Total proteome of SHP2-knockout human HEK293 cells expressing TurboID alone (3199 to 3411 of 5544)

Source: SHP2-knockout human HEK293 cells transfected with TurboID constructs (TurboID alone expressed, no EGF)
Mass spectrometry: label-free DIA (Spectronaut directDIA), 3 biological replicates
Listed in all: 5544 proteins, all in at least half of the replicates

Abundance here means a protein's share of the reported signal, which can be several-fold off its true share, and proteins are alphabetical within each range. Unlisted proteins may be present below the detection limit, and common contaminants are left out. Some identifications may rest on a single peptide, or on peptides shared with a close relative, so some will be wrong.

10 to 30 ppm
AAMP
ABHD16A
ACAD10
ADGRE5
ADK
ADO
AFF4
ALDH1A2
ALDH1A3
ALG1
ALG10/ALG10B
ALKBH5
ANKLE2
ANO6
AP1S2
APIP
APOBEC3F/APOBEC3D
ARFGAP3
ARPIN
ATP5F1D
BABAM2
BASP1
BCKDHB
C1orf174
CBLL1
CBR4
CCDC43
CD151
CD44
CDCA2
CDH2
CLIP1
CLUH
CNNM3
CNPY4
COG2
CREB1
CREG1
CSNK1D
CSPG4
DDX41
DDX51
DDX56
DGAT1
DHRS1
DHX57
DLG3
DRAM2
DYNC2I1
DYNLL2
DYNLRB1
EIF2D
ELP2
ENGASE
EPHX2
ERI3
EXOC6
FAM114A2
FASTKD2
FLII
FNBP4
FYCO1
GCC2
GGCX
GGT1
GIT2
GMPR
GMPR2
GOLIM4
GOLM1
GTF2H2/GTF2H2C
GTF2H4
HPF1
HS2ST1
HSD17B7
HVCN1
IKBKG
IRF3
ISG15
ISY1
ITPRID2
JTB
KDM3B
KIAA0319L
KIF11
KIF1B
KIF2C
L3HYPDH
LAMA4
LENG8
LLPH
LMBRD2
LPCAT3
LSS
MAK16
MALSU1
MAP7D3
MBNL1
MBOAT2
MCU
MED24
METTL15
MFN1
MFSD8
MGARP
MINPP1
MMP24OS
MMTAG2
MNAT1
MORF4L2
MPHOSPH6
MRPL33
MRPL51
MSI1
MT-ND6
MTFP1
MYO18A
MYO1D
MYO5A
NCAM1
NDUFAF7
NDUFB8
NEDD4L
NEK9
NFKB1
NMNAT1
NOL10
NOL7
NRBP1
NSUN4
NT5C
NT5C2
NVL
ORMDL2/ORMDL1
OXR1
PAPSS2
PARS2
PCGF2
PDXDC1
PIAS1
PIK3R4
PIP4K2B
PLCD3
PLPP6
PPP3CA
PRKCD
PRKRA
PRRC1
PSEN1
PTMS
PTPN23
QRICH1
RABGAP1
RAC3
RAD23A
RBM19
RBM24/RBM38
RBM27
RBM7
RBMS1
RCL1
RNF170
RNF214
ROCK1
RPP30
RPS19BP1
RTF2
RUFY1
SCAF8
SCCPDH
SDHAF4
SGPL1
SLC27A3
SLC7A1
SNCG
SNX4
SP1
SP3
SPC25
SRGAP2
STAM
SYNGR3
SYVN1
TAF6
TAMM41
TBC1D10A
TBPL1
TMF1
TRMU
TSPAN31
TTC9C
TXLNG
TXNDC9
UBE2T
UBQLN4
UBR7
UQCC4
URB2
VPS4A
WDR11
WDR13
WDR26
WIZ
WNK1
YIPF3
YJU2
YTHDF1
ZDHHC13
ZNF143
ZNF185
ZNF385A
ZNF598
ZNF622